Title: adhE, Aldehyde-alcohol dehydrogenase, Streptococcus pneumoniae

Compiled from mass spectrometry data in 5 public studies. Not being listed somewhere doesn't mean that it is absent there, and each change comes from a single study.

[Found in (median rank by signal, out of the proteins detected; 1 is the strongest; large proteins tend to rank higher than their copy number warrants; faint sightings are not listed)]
- cultured cells  no. 110 of 1100 (4 studies, 15 to 380)

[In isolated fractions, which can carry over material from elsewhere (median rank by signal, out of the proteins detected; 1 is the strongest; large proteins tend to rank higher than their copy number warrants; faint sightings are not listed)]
- cultured cells, extracellular vesicles  no. 95 of 660 (1 study)

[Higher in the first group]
- in vivo-mimicking metal medium (IVM-CDM) vs standard CDM — Streptococcus pneumoniae strain BHN100 cultured to exponential phase — 5.2x (n=3)
- in vivo-mimicking metal medium (IVM-CDM) vs standard CDM — Streptococcus pneumoniae strain BHN418 cultured to exponential phase — 3.1x (n=3)
- RPMI with glucose vs serum — cultures of Streptococcus pneumoniae strain 4559 — 13x (n=6)
- RPMI with galactose vs serum — cultures of Streptococcus pneumoniae strain 4559 — 19x (n=6)
- RPMI with glucose vs serum — cultures of Streptococcus pneumoniae strain 947 — 10x (n=6)
- RPMI with galactose vs serum — cultures of Streptococcus pneumoniae strain 947 — 13x (n=6)